== Plasmodium falciparum PF3D7_1419900 (Cleavage and polyadenylation specificity factor subunit 4, putative) ==

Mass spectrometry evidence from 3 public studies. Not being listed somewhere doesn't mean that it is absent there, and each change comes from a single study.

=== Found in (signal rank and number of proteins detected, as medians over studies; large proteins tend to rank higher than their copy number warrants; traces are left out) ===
asexual blood stage (Plasmodium falciparum with Homo sapiens)	rank 2300 of 5900 (1 study)
cultured cells	rank 2000 of 3800 (2 studies, 1800 to 2300)
gametocytes	rank 2200 of 4300 (1 study)